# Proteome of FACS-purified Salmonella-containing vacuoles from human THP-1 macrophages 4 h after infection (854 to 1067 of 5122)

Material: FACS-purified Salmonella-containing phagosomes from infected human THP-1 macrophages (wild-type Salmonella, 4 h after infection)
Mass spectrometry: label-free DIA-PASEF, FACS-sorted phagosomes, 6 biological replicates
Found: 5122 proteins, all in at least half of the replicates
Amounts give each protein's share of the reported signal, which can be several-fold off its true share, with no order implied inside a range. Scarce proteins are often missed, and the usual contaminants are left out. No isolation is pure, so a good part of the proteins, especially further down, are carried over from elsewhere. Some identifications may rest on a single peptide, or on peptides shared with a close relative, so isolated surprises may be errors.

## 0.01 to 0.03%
{"gene": "AAAS", "name": "Aladin", "matched species": "Homo sapiens", "known location": "nucleus and nuclear pore complex"}
{"gene": "ABCD1", "name": "ATP-binding cassette sub-family D member 1", "matched species": "Homo sapiens", "known location": "peroxisome and mitochondrion"}
{"gene": "ABCD3", "name": "ATP-binding cassette sub-family D member 3", "matched species": "Homo sapiens", "known location": "peroxisome"}
{"gene": "ABHD12", "name": "Lysophosphatidylserine lipase ABHD12", "matched species": "Homo sapiens", "known location": "endoplasmic reticulum"}
{"gene": "ACADS", "name": "Short-chain specific acyl-CoA dehydrogenase, mitochondrial", "matched species": "Homo sapiens", "known location": "mitochondrion"}
{"gene": "aceE", "name": "Pyruvate dehydrogenase E1 component", "matched species": "Salmonella enterica", "known location": ""}
{"gene": "ACOT13", "name": "Acyl-coenzyme A thioesterase 13", "matched species": "Homo sapiens", "known location": "cytoplasm and cytosol"}
{"gene": "ACSF3", "name": "Malonate--CoA ligase ACSF3, mitochondrial", "matched species": "Homo sapiens", "known location": "mitochondrion"}
{"gene": "ACSS1", "name": "Acetyl-coenzyme A synthetase 2-like, mitochondrial", "matched species": "Homo sapiens", "known location": "mitochondrion"}
{"gene": "ACTR2", "name": "Actin-related protein 2", "matched species": "Homo sapiens", "known location": "cytoplasm and cytoskeleton"}
{"gene": "ADAR", "name": "Double-stranded RNA-specific adenosine deaminase", "matched species": "Homo sapiens", "known location": "cytoplasm and nucleus"}
{"gene": "adh", "name": "Aldehyde-alcohol dehydrogenase", "matched species": "Salmonella enterica", "known location": ""}
{"gene": "ALCAM", "name": "CD166 antigen", "matched species": "Homo sapiens", "known location": "cell membrane and cell projection"}
{"gene": "ALDH5A1", "name": "Succinate-semialdehyde dehydrogenase, mitochondrial", "matched species": "Homo sapiens", "known location": "mitochondrion"}
{"gene": "ALG5", "name": "Dolichyl-phosphate beta-glucosyltransferase", "matched species": "Homo sapiens", "known location": "endoplasmic reticulum"}
{"gene": "ANPEP", "name": "Aminopeptidase N", "matched species": "Homo sapiens", "known location": "cell membrane"}
{"gene": "ANXA11", "name": "Annexin A11", "matched species": "Homo sapiens", "known location": "cytoplasm and melanosome"}
{"gene": "ANXA4", "name": "Annexin A4", "matched species": "Homo sapiens", "known location": "zymogen granule membrane"}
{"gene": "AP2B1", "name": "AP-2 complex subunit beta", "matched species": "Homo sapiens", "known location": "cell membrane and membrane"}
{"gene": "ARG1", "name": "Arginase-1", "matched species": "Homo sapiens", "known location": "cytoplasm and cytoplasmic granule"}
{"gene": "ATP1B1", "name": "Sodium/potassium-transporting ATPase subunit beta-1", "matched species": "Homo sapiens", "known location": "cell membrane and apical cell membrane"}
{"gene": "ATP6AP1", "name": "V-type proton ATPase subunit S1", "matched species": "Homo sapiens", "known location": "endoplasmic reticulum and cytoplasmic vesicle"}
{"gene": "B4GALT5", "name": "Beta-1,4-galactosyltransferase 5", "matched species": "Homo sapiens", "known location": "Golgi"}
{"gene": "BAG2", "name": "BAG family molecular chaperone regulator 2", "matched species": "Homo sapiens", "known location": ""}
{"gene": "BAK1", "name": "Bcl-2 homologous antagonist/killer", "matched species": "Homo sapiens", "known location": "mitochondrion"}
{"gene": "BASP1", "name": "Brain acid soluble protein 1", "matched species": "Homo sapiens", "known location": "cell membrane and cell projection"}
{"gene": "BST1", "name": "ADP-ribosyl cyclase/cyclic ADP-ribose hydrolase 2", "matched species": "Homo sapiens", "known location": "cell membrane"}
{"gene": "BST2", "name": "Bone marrow stromal antigen 2", "matched species": "Homo sapiens", "known location": "Golgi and cell membrane"}
{"gene": "C5AR1", "name": "C5a anaphylatoxin chemotactic receptor 1", "matched species": "Homo sapiens", "known location": "cell membrane and cytoplasmic vesicle"}
{"gene": "C8orf82", "name": "UPF0598 protein C8orf82", "matched species": "Homo sapiens", "known location": ""}
{"gene": "CD68", "name": "Macrosialin", "matched species": "Homo sapiens", "known location": "cell membrane and endosome membrane"}
{"gene": "CDK17", "name": "Cyclin-dependent kinase 17", "matched species": "Homo sapiens", "known location": ""}
{"gene": "CDK5RAP3", "name": "CDK5 regulatory subunit-associated protein 3", "matched species": "Homo sapiens", "known location": "endoplasmic reticulum and cytoplasm"}
{"gene": "CHP1", "name": "Calcineurin B homologous protein 1", "matched species": "Homo sapiens", "known location": "nucleus and cytoplasm"}
{"gene": "CHSY1", "name": "Chondroitin sulfate synthase 1", "matched species": "Homo sapiens", "known location": "Golgi and secreted"}
{"gene": "CLPTM1", "name": "Putative lipid scramblase CLPTM1", "matched species": "Homo sapiens", "known location": "membrane"}
{"gene": "CLPX", "name": "ATP-dependent clpX-like chaperone, mitochondrial", "matched species": "Homo sapiens", "known location": "mitochondrion"}
{"gene": "CNPY3", "name": "Protein canopy homolog 3", "matched species": "Homo sapiens", "known location": "endoplasmic reticulum"}
{"gene": "COA3", "name": "Cytochrome c oxidase assembly factor 3 homolog, mitochondrial", "matched species": "Homo sapiens", "known location": "mitochondrion"}
{"gene": "COQ6", "name": "Ubiquinone biosynthesis monooxygenase COQ6, mitochondrial", "matched species": "Homo sapiens", "known location": "mitochondrion and Golgi"}
{"gene": "CORO1C", "name": "Coronin-1C", "matched species": "Homo sapiens", "known location": "cell membrane and cell projection"}
{"gene": "COX7A2L", "name": "Cytochrome c oxidase subunit 7A2-like, mitochondrial", "matched species": "Homo sapiens", "known location": "mitochondrion"}
{"gene": "CPVL", "name": "Probable serine carboxypeptidase CPVL", "matched species": "Homo sapiens", "known location": ""}
{"gene": "crr", "name": "PTS glucose transporter subunit IIA", "matched species": "Salmonella enterica", "known location": ""}
{"gene": "CSF1", "name": "Macrophage colony-stimulating factor 1", "matched species": "Homo sapiens", "known location": "cell membrane and secreted"}
{"gene": "CYP1B1", "name": "Cytochrome P450 1B1", "matched species": "Homo sapiens", "known location": "endoplasmic reticulum and microsome membrane"}
{"gene": "DBT", "name": "Lipoamide acyltransferase component of branched-chain alpha-keto acid dehydrogenase complex, mitochondrial", "matched species": "Homo sapiens", "known location": "mitochondrion"}
{"gene": "DHODH", "name": "Dihydroorotate dehydrogenase (quinone), mitochondrial", "matched species": "Homo sapiens", "known location": "mitochondrion"}
{"gene": "DKC1", "name": "H/ACA ribonucleoprotein complex subunit DKC1", "matched species": "Homo sapiens", "known location": "nucleus and nucleolus"}
{"gene": "DMBT1", "name": "Scavenger receptor cysteine-rich domain-containing protein DMBT1", "matched species": "Homo sapiens", "known location": "secreted"}
{"gene": "dnaK", "name": "Chaperone protein DnaK", "matched species": "Salmonella enterica", "known location": ""}
{"gene": "DOCK10", "name": "Dedicator of cytokinesis protein 10", "matched species": "Homo sapiens", "known location": "nucleus and cytoplasm"}
{"gene": "DOCK2", "name": "Dedicator of cytokinesis protein 2", "matched species": "Homo sapiens", "known location": "endomembrane system and cytoplasm"}
{"gene": "DOCK8", "name": "Dedicator of cytokinesis protein 8", "matched species": "Homo sapiens", "known location": "cytoplasm and cell membrane"}
{"gene": "dps", "name": "DNA protection during starvation protein", "matched species": "Salmonella enterica", "known location": ""}
{"gene": "DPYSL2", "name": "Dihydropyrimidinase-related protein 2", "matched species": "Homo sapiens", "known location": "cytoplasm and cytosol"}
{"gene": "DSP", "name": "Desmoplakin", "matched species": "Homo sapiens", "known location": "cell junction and desmosome"}
{"gene": "DUT", "name": "Deoxyuridine 5'-triphosphate nucleotidohydrolase, mitochondrial", "matched species": "Homo sapiens", "known location": "nucleus and mitochondrion"}
{"gene": "ERGIC3", "name": "Endoplasmic reticulum-Golgi intermediate compartment protein 3", "matched species": "Homo sapiens", "known location": "endoplasmic reticulum and Golgi"}
{"gene": "ERLIN2", "name": "Erlin-2", "matched species": "Homo sapiens", "known location": "endoplasmic reticulum"}
{"gene": "F11R", "name": "Junctional adhesion molecule A", "matched species": "Homo sapiens", "known location": "cell junction and tight junction"}
{"gene": "fabI", "name": "Enoyl-[acyl-carrier-protein] reductase", "matched species": "Salmonella enterica", "known location": ""}
{"gene": "FAF2", "name": "FAS-associated factor 2", "matched species": "Homo sapiens", "known location": "cytoplasm and lipid droplet"}
{"gene": "FASTKD1", "name": "FAST kinase domain-containing protein 1, mitochondrial", "matched species": "Homo sapiens", "known location": "mitochondrion"}
{"gene": "FASTKD5", "name": "FAST kinase domain-containing protein 5, mitochondrial", "matched species": "Homo sapiens", "known location": "mitochondrion"}
{"gene": "FERMT3", "name": "Fermitin family homolog 3", "matched species": "Homo sapiens", "known location": "cell projection and podosome"}
{"gene": "fkpA", "name": "Peptidyl-prolyl cis-trans isomerase", "matched species": "Salmonella enterica", "known location": ""}
{"gene": "FLNB", "name": "Filamin-B", "matched species": "Homo sapiens", "known location": "cytoplasm and cell cortex"}
{"gene": "FTH1", "name": "Ferritin heavy chain", "matched species": "Homo sapiens", "known location": "cytoplasm and lysosome"}
{"gene": "GATB", "name": "Glutamyl-tRNA(Gln) amidotransferase subunit B, mitochondrial", "matched species": "Homo sapiens", "known location": "mitochondrion"}
{"gene": "GBA1", "name": "Lysosomal acid glucosylceramidase", "matched species": "Homo sapiens", "known location": "lysosome"}
{"gene": "GDI2", "name": "Rab GDP dissociation inhibitor beta", "matched species": "Homo sapiens", "known location": "cytoplasm and membrane"}
{"gene": "GET3", "name": "ATPase GET3", "matched species": "Homo sapiens", "known location": "cytoplasm and endoplasmic reticulum"}
{"gene": "GFM2", "name": "Ribosome-releasing factor 2, mitochondrial", "matched species": "Homo sapiens", "known location": "mitochondrion"}
{"gene": "GNS", "name": "N-acetylglucosamine-6-sulfatase", "matched species": "Homo sapiens", "known location": "lysosome"}
{"gene": "gpmA", "name": "2,3-bisphosphoglycerate-dependent phosphoglycerate mutase", "matched species": "Salmonella enterica", "known location": ""}
{"gene": "GRSF1", "name": "G-rich sequence factor 1", "matched species": "Homo sapiens", "known location": "mitochondrion and cytoplasm"}
{"gene": "GSTP1", "name": "Glutathione S-transferase P", "matched species": "Homo sapiens", "known location": "cytoplasm and mitochondrion"}
{"gene": "HAX1", "name": "HCLS1-associated protein X-1", "matched species": "Homo sapiens", "known location": "mitochondrion and endoplasmic reticulum"}
{"gene": "HEXA", "name": "Beta-hexosaminidase subunit alpha", "matched species": "Homo sapiens", "known location": "lysosome"}
{"gene": "hisC", "name": "Histidinol-phosphate aminotransferase", "matched species": "Salmonella enterica", "known location": ""}
{"gene": "HK1", "name": "Hexokinase-1", "matched species": "Homo sapiens", "known location": "mitochondrion and cytoplasm"}
{"gene": "HSDL2", "name": "Hydroxysteroid dehydrogenase-like protein 2", "matched species": "Homo sapiens", "known location": "peroxisome and mitochondrion"}
{"gene": "HVCN1", "name": "Voltage-gated hydrogen channel 1", "matched species": "Homo sapiens", "known location": "cell membrane and apical cell membrane"}
{"gene": "ITGAM", "name": "Integrin alpha-M", "matched species": "Homo sapiens", "known location": "cell membrane and membrane raft"}
{"gene": "ITGAV", "name": "Integrin alpha-V", "matched species": "Homo sapiens", "known location": "cell membrane and cell junction"}
{"gene": "ITPR1", "name": "Inositol 1,4,5-trisphosphate-gated calcium channel ITPR1", "matched species": "Homo sapiens", "known location": "endoplasmic reticulum and cytoplasmic vesicle"}
{"gene": "LACTB2", "name": "Endoribonuclease LACTB2", "matched species": "Homo sapiens", "known location": "mitochondrion"}
{"gene": "LAMTOR1", "name": "Ragulator complex protein LAMTOR1", "matched species": "Homo sapiens", "known location": "lysosome and late endosome membrane"}
{"gene": "LAPTM5", "name": "Lysosomal-associated transmembrane protein 5", "matched species": "Homo sapiens", "known location": "lysosome"}
{"gene": "LAT2", "name": "Linker for activation of T-cells family member 2", "matched species": "Homo sapiens", "known location": "cell membrane"}
{"gene": "LETMD1", "name": "LETM1 domain-containing protein 1", "matched species": "Homo sapiens", "known location": "mitochondrion and nucleus"}
{"gene": "LGALS3", "name": "Galectin-3", "matched species": "Homo sapiens", "known location": "cytoplasm and nucleus"}
{"gene": "LIMA1", "name": "LIM domain and actin-binding protein 1", "matched species": "Homo sapiens", "known location": "cytoplasm and cell junction"}
{"gene": "LINC00479", "name": "Putative uncharacterized protein encoded by LINC00479", "matched species": "Homo sapiens", "known location": ""}
{"gene": "LNPEP", "name": "Leucyl-cystinyl aminopeptidase", "matched species": "Homo sapiens", "known location": "cell membrane and secreted"}
{"gene": "lpdA", "name": "Dihydrolipoyl dehydrogenase", "matched species": "Salmonella enterica", "known location": ""}
{"gene": "LYPLA1", "name": "Acyl-protein thioesterase 1", "matched species": "Homo sapiens", "known location": "cytoplasm and cell membrane"}
{"gene": "M6PR", "name": "Cation-dependent mannose-6-phosphate receptor", "matched species": "Homo sapiens", "known location": "lysosome"}
{"gene": "MAVS", "name": "Mitochondrial antiviral-signaling protein", "matched species": "Homo sapiens", "known location": "mitochondrion and peroxisome"}
{"gene": "MCAT", "name": "Malonyl-CoA-acyl carrier protein transacylase, mitochondrial", "matched species": "Homo sapiens", "known location": "mitochondrion"}
{"gene": "MESD", "name": "LRP chaperone MESD", "matched species": "Homo sapiens", "known location": "endoplasmic reticulum"}
{"gene": "MFSD1", "name": "Lysosomal dipeptide transporter MFSD1", "matched species": "Homo sapiens", "known location": "lysosome"}
{"gene": "MGST2", "name": "Microsomal glutathione S-transferase 2", "matched species": "Homo sapiens", "known location": "endoplasmic reticulum and microsome membrane"}
{"gene": "MPO", "name": "Myeloperoxidase", "matched species": "Homo sapiens", "known location": "lysosome"}
{"gene": "MRPL10", "name": "Large ribosomal subunit protein uL10m", "matched species": "Homo sapiens", "known location": "mitochondrion"}
{"gene": "MRPL2", "name": "Large ribosomal subunit protein uL2m", "matched species": "Homo sapiens", "known location": "mitochondrion"}
{"gene": "MRPL27", "name": "Large ribosomal subunit protein bL27m", "matched species": "Homo sapiens", "known location": "mitochondrion"}
{"gene": "MRPL28", "name": "Large ribosomal subunit protein bL28m", "matched species": "Homo sapiens", "known location": "mitochondrion"}
{"gene": "MRPL54", "name": "Large ribosomal subunit protein mL54", "matched species": "Homo sapiens", "known location": "mitochondrion"}
{"gene": "MRPS15", "name": "Small ribosomal subunit protein uS15m", "matched species": "Homo sapiens", "known location": "mitochondrion"}
{"gene": "MRPS18B", "name": "Small ribosomal subunit protein mS40", "matched species": "Homo sapiens", "known location": "mitochondrion"}
{"gene": "MRPS25", "name": "Small ribosomal subunit protein mS25", "matched species": "Homo sapiens", "known location": "mitochondrion"}
{"gene": "MRPS35", "name": "Small ribosomal subunit protein mS35", "matched species": "Homo sapiens", "known location": "mitochondrion"}
{"gene": "MRPS5", "name": "Small ribosomal subunit protein uS5m", "matched species": "Homo sapiens", "known location": "mitochondrion"}
{"gene": "MYL12B/MYL12A", "name": "Myosin regulatory light chain 12B", "matched species": "Homo sapiens", "known location": ""}
{"gene": "MYL9", "name": "Myosin regulatory light polypeptide 9", "matched species": "Homo sapiens", "known location": "cytoplasm and cytoskeleton"}
{"gene": "NAPA", "name": "Alpha-soluble NSF attachment protein", "matched species": "Homo sapiens", "known location": "cell membrane"}
{"gene": "ndk", "name": "Nucleoside diphosphate kinase", "matched species": "Salmonella enterica", "known location": ""}
{"gene": "NDUFAF4", "name": "NADH dehydrogenase [ubiquinone] 1 alpha subcomplex assembly factor 4", "matched species": "Homo sapiens", "known location": "mitochondrion and membrane"}
{"gene": "NFS1", "name": "Cysteine desulfurase", "matched species": "Homo sapiens", "known location": "mitochondrion and cytoplasm"}
{"gene": "NLN", "name": "Neurolysin, mitochondrial", "matched species": "Homo sapiens", "known location": "mitochondrion and cytoplasm"}
{"gene": "NOP56", "name": "Nucleolar protein 56", "matched species": "Homo sapiens", "known location": "nucleus and nucleolus"}
{"gene": "NPC2", "name": "NPC intracellular cholesterol transporter 2", "matched species": "Homo sapiens", "known location": "secreted and endoplasmic reticulum"}
{"gene": "NPM1", "name": "Nucleophosmin", "matched species": "Homo sapiens", "known location": "nucleus and nucleolus"}
{"gene": "NT5DC3", "name": "5'-nucleotidase domain-containing protein 3", "matched species": "Homo sapiens", "known location": ""}
{"gene": "OAS2", "name": "2'-5'-oligoadenylate synthase 2", "matched species": "Homo sapiens", "known location": "cytoplasm and perinuclear region"}
{"gene": "OCIAD2", "name": "OCIA domain-containing protein 2", "matched species": "Homo sapiens", "known location": "endosome and mitochondrion"}
{"gene": "oppA", "name": "Oligopeptide ABC transporter substrate-binding protein OppA", "matched species": "Salmonella enterica", "known location": ""}
{"gene": "osmY", "name": "Molecular chaperone OsmY", "matched species": "Salmonella enterica", "known location": ""}
{"gene": "OXA1L", "name": "Mitochondrial inner membrane protein OXA1L", "matched species": "Homo sapiens", "known location": "mitochondrion"}
{"gene": "OXSM", "name": "3-oxoacyl-[acyl-carrier-protein] synthase, mitochondrial", "matched species": "Homo sapiens", "known location": "mitochondrion"}
{"gene": "P3H1", "name": "Prolyl 3-hydroxylase 1", "matched species": "Homo sapiens", "known location": "endoplasmic reticulum and secreted"}
{"gene": "P4HA1", "name": "Prolyl 4-hydroxylase subunit alpha-1", "matched species": "Homo sapiens", "known location": "endoplasmic reticulum"}
{"gene": "PARK7", "name": "Parkinson disease protein 7", "matched species": "Homo sapiens", "known location": "cell membrane and cytoplasm"}
{"gene": "PC", "name": "Pyruvate carboxylase, mitochondrial", "matched species": "Homo sapiens", "known location": "mitochondrion"}
{"gene": "PCCA", "name": "Propionyl-CoA carboxylase alpha chain, mitochondrial", "matched species": "Homo sapiens", "known location": "mitochondrion"}
{"gene": "PCYOX1", "name": "Prenylcysteine oxidase 1", "matched species": "Homo sapiens", "known location": "lysosome"}
{"gene": "PCYOX1L", "name": "Prenylcysteine oxidase 1-like", "matched species": "Homo sapiens", "known location": "secreted"}
{"gene": "PLAUR", "name": "Urokinase plasminogen activator surface receptor", "matched species": "Homo sapiens", "known location": "cell membrane and cell projection"}
{"gene": "PLGRKT", "name": "Plasminogen receptor (KT)", "matched species": "Homo sapiens", "known location": "cell membrane"}
{"gene": "PLOD3", "name": "Multifunctional procollagen lysine hydroxylase and glycosyltransferase LH3", "matched species": "Homo sapiens", "known location": "rough endoplasmic reticulum and endoplasmic reticulum"}
{"gene": "POFUT1", "name": "GDP-fucose protein O-fucosyltransferase 1", "matched species": "Homo sapiens", "known location": "endoplasmic reticulum"}
{"gene": "PRDX1", "name": "Peroxiredoxin-1", "matched species": "Homo sapiens", "known location": "cytoplasm and melanosome"}
{"gene": "PRDX2", "name": "Peroxiredoxin-2", "matched species": "Homo sapiens", "known location": "cytoplasm"}
{"gene": "PREB", "name": "Guanine nucleotide-exchange factor SEC12", "matched species": "Homo sapiens", "known location": "endoplasmic reticulum and nucleus"}
{"gene": "PRKCD", "name": "Protein kinase C delta type", "matched species": "Homo sapiens", "known location": "cytoplasm and perinuclear region"}
{"gene": "PTPN6", "name": "Tyrosine-protein phosphatase non-receptor type 6", "matched species": "Homo sapiens", "known location": "cytoplasm and nucleus"}
{"gene": "RAB21", "name": "Ras-related protein Rab-21", "matched species": "Homo sapiens", "known location": "endoplasmic reticulum and Golgi"}
{"gene": "RAB32", "name": "Ras-related protein Rab-32", "matched species": "Homo sapiens", "known location": "mitochondrion and cytoplasmic vesicle"}
{"gene": "RAB5A", "name": "Ras-related protein Rab-5A", "matched species": "Homo sapiens", "known location": "cell membrane and early endosome membrane"}
{"gene": "RAB5B", "name": "Ras-related protein Rab-5B", "matched species": "Homo sapiens", "known location": "cell membrane and early endosome membrane"}
{"gene": "RAB8B", "name": "Ras-related protein Rab-8B", "matched species": "Homo sapiens", "known location": "cell membrane and cytoplasmic vesicle"}
{"gene": "RARS2", "name": "Probable arginine--tRNA ligase, mitochondrial", "matched species": "Homo sapiens", "known location": "mitochondrion"}
{"gene": "RCN1", "name": "Reticulocalbin-1", "matched species": "Homo sapiens", "known location": "endoplasmic reticulum"}
{"gene": "RER1", "name": "Protein RER1", "matched species": "Homo sapiens", "known location": "Golgi"}
{"gene": "rfbH", "name": "Dehydratase", "matched species": "Salmonella enterica", "known location": ""}
{"gene": "RHOA", "name": "Transforming protein RhoA", "matched species": "Homo sapiens", "known location": "cell membrane and cytoplasm"}
{"gene": "RIDA", "name": "2-iminobutanoate/2-iminopropanoate deaminase", "matched species": "Homo sapiens", "known location": "cytoplasm and nucleus"}
{"gene": "ROMO1", "name": "Reactive oxygen species modulator 1", "matched species": "Homo sapiens", "known location": "mitochondrion"}
{"gene": "RP2", "name": "Protein XRP2", "matched species": "Homo sapiens", "known location": "cell membrane and cell projection"}
{"gene": "rpl20", "name": "Large ribosomal subunit protein bL20", "matched species": "Salmonella enterica", "known location": ""}
{"gene": "RPL21", "name": "Large ribosomal subunit protein eL21", "matched species": "Homo sapiens", "known location": "cytoplasm and cytosol"}
{"gene": "RPL22", "name": "Large ribosomal subunit protein eL22", "matched species": "Homo sapiens", "known location": "cytoplasm"}
{"gene": "RPL26", "name": "Large ribosomal subunit protein uL24", "matched species": "Homo sapiens", "known location": "cytoplasm"}
{"gene": "RPL34", "name": "Large ribosomal subunit protein eL34", "matched species": "Homo sapiens", "known location": "cytoplasm and cytosol"}
{"gene": "RPL36", "name": "Large ribosomal subunit protein eL36", "matched species": "Homo sapiens", "known location": "cytoplasm and cytosol"}
{"gene": "rplB", "name": "Large ribosomal subunit protein uL2", "matched species": "Salmonella enterica", "known location": ""}
{"gene": "rplO", "name": "Large ribosomal subunit protein uL15", "matched species": "Salmonella enterica", "known location": ""}
{"gene": "rplV", "name": "Large ribosomal subunit protein uL22", "matched species": "Salmonella enterica", "known location": ""}
{"gene": "RPS24", "name": "Small ribosomal subunit protein eS24", "matched species": "Homo sapiens", "known location": "cytoplasm and nucleus"}
{"gene": "rpsE", "name": "Small ribosomal subunit protein uS5", "matched species": "Salmonella enterica", "known location": ""}
{"gene": "rpsF", "name": "Small ribosomal subunit protein bS6", "matched species": "Salmonella enterica", "known location": ""}
{"gene": "rpsJ", "name": "Small ribosomal subunit protein uS10", "matched species": "Salmonella enterica", "known location": ""}
{"gene": "rpsO", "name": "Small ribosomal subunit protein uS15", "matched species": "Salmonella enterica", "known location": ""}
{"gene": "rpsR", "name": "Small ribosomal subunit protein bS18", "matched species": "Salmonella enterica", "known location": ""}
{"gene": "SCO1", "name": "Protein SCO1 homolog, mitochondrial", "matched species": "Homo sapiens", "known location": "mitochondrion"}
{"gene": "sdhA", "name": "Succinate dehydrogenase flavoprotein subunit", "matched species": "Salmonella enterica", "known location": ""}
{"gene": "SEC62", "name": "Translocation protein SEC62", "matched species": "Homo sapiens", "known location": "endoplasmic reticulum"}
{"gene": "SEL1L", "name": "Protein sel-1 homolog 1", "matched species": "Homo sapiens", "known location": "endoplasmic reticulum"}
{"gene": "SLC25A22", "name": "Mitochondrial glutamate carrier 1", "matched species": "Homo sapiens", "known location": "mitochondrion"}
{"gene": "SLC43A3", "name": "Equilibrative nucleobase transporter 1", "matched species": "Homo sapiens", "known location": "basolateral cell membrane"}
{"gene": "SNAP23", "name": "Synaptosomal-associated protein 23", "matched species": "Homo sapiens", "known location": "cell membrane and synapse"}
{"gene": "SPCS1", "name": "Signal peptidase complex subunit 1", "matched species": "Homo sapiens", "known location": "endoplasmic reticulum"}
{"gene": "SQLE", "name": "Squalene monooxygenase", "matched species": "Homo sapiens", "known location": "microsome membrane and endoplasmic reticulum"}
{"gene": "stpA", "name": "DNA-binding protein", "matched species": "Salmonella enterica", "known location": ""}
{"gene": "STX12", "name": "Syntaxin-12", "matched species": "Homo sapiens", "known location": "endosome membrane and Golgi"}
{"gene": "SUMF2", "name": "Inactive C-alpha-formylglycine-generating enzyme 2", "matched species": "Homo sapiens", "known location": "endoplasmic reticulum"}
{"gene": "SURF4", "name": "Surfeit locus protein 4", "matched species": "Homo sapiens", "known location": "endoplasmic reticulum and Golgi"}
{"gene": "SYNJ2BP", "name": "Synaptojanin-2-binding protein", "matched species": "Homo sapiens", "known location": "mitochondrion"}
{"gene": "TBL2", "name": "Transducin beta-like protein 2", "matched species": "Homo sapiens", "known location": ""}
{"gene": "TBXAS1", "name": "Thromboxane-A synthase", "matched species": "Homo sapiens", "known location": "endoplasmic reticulum"}
{"gene": "TIMM22", "name": "Mitochondrial import inner membrane translocase subunit Tim22", "matched species": "Homo sapiens", "known location": "mitochondrion"}
{"gene": "TLN1", "name": "Talin-1", "matched species": "Homo sapiens", "known location": "cell projection and ruffle membrane"}
{"gene": "TMED5", "name": "Transmembrane emp24 domain-containing protein 5", "matched species": "Homo sapiens", "known location": "endoplasmic reticulum and Golgi"}
{"gene": "TMEM109", "name": "Voltage-gated monoatomic cation channel TMEM109", "matched species": "Homo sapiens", "known location": "nucleus and endoplasmic reticulum"}
{"gene": "TMEM123", "name": "Porimin", "matched species": "Homo sapiens", "known location": "membrane"}
{"gene": "TMEM14C", "name": "Transmembrane protein 14C", "matched species": "Homo sapiens", "known location": "mitochondrion"}
{"gene": "TMEM70", "name": "Transmembrane protein 70, mitochondrial", "matched species": "Homo sapiens", "known location": "mitochondrion"}
{"gene": "TOLLIP", "name": "Toll-interacting protein", "matched species": "Homo sapiens", "known location": "cytoplasm and endosome"}
{"gene": "TOR4A", "name": "Torsin-4A", "matched species": "Homo sapiens", "known location": "membrane"}
{"gene": "TPI1", "name": "Triosephosphate isomerase", "matched species": "Homo sapiens", "known location": "cytoplasm"}
{"gene": "TPST1", "name": "Protein-tyrosine sulfotransferase 1", "matched species": "Homo sapiens", "known location": "Golgi"}
{"gene": "TRAM1", "name": "Translocating chain-associated membrane protein 1", "matched species": "Homo sapiens", "known location": "endoplasmic reticulum"}
{"gene": "tsf", "name": "Elongation factor Ts", "matched species": "Salmonella enterica", "known location": ""}
{"gene": "TXNRD2", "name": "Thioredoxin reductase 2, mitochondrial", "matched species": "Homo sapiens", "known location": "mitochondrion"}
{"gene": "UQCC5", "name": "Ubiquinol-cytochrome c reductase complex assembly factor 5", "matched species": "Homo sapiens", "known location": "mitochondrion"}
{"gene": "VAPB", "name": "Vesicle-associated membrane protein-associated protein B/C", "matched species": "Homo sapiens", "known location": "endoplasmic reticulum"}
{"gene": "VASP", "name": "Vasodilator-stimulated phosphoprotein", "matched species": "Homo sapiens", "known location": "cytoplasm and cytoskeleton"}
{"gene": "VKORC1", "name": "Vitamin K epoxide reductase complex subunit 1", "matched species": "Homo sapiens", "known location": "endoplasmic reticulum"}
{"gene": "VKORC1L1", "name": "Vitamin K epoxide reductase complex subunit 1-like protein 1", "matched species": "Homo sapiens", "known location": "endoplasmic reticulum"}
{"gene": "yghA", "name": "Possible oxidoreductase", "matched species": "Salmonella enterica", "known location": ""}
{"gene": "yjgF", "name": "2-iminobutanoate/2-iminopropanoate deaminase", "matched species": "Salmonella enterica", "known location": ""}
{"gene": "YWHAZ", "name": "14-3-3 protein zeta/delta", "matched species": "Homo sapiens", "known location": "cytoplasm and melanosome"}